**MRM2 – Mitochondrial rRNA methyltransferase 2 in Chlorocebus sabaeus**

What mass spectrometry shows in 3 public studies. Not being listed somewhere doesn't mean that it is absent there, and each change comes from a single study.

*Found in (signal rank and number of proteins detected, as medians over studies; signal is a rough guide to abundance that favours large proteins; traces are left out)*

- Vero E6 cells; #2200 of 4000 (1 study)
- COS-7 cells; #3700 of 7900 (1 study)
- Vero E6 cells (Chlorocebus sabaeus with Severe acute respiratory syndrome coronavirus 2); #3500 of 5200 (2 studies, 2800 to 4200)